== mbtD, Polyketide synthetase MbtD (polyketide synthase), Mycobacterium tuberculosis ==

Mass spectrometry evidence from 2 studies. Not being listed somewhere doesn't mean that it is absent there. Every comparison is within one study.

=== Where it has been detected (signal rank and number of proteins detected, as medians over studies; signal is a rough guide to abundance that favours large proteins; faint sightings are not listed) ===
cultured cells	rank 980 of 2200 (2 studies, 650 to 1300)

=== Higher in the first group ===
cell pellets of Mycobacterium tuberculosis cultures; telaprevir vs untreated: 3.3-fold (n=3)
cell pellets of Mycobacterium tuberculosis cultures; streptomycin and telaprevir vs streptomycin alone: 2.9-fold (n=3)

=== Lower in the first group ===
Mycobacterium tuberculosis H37Ra cells grown in 7H9 medium with OADC; corramycin (0.125x MIC, 5 d) vs DMSO: 2.1-fold (n=4)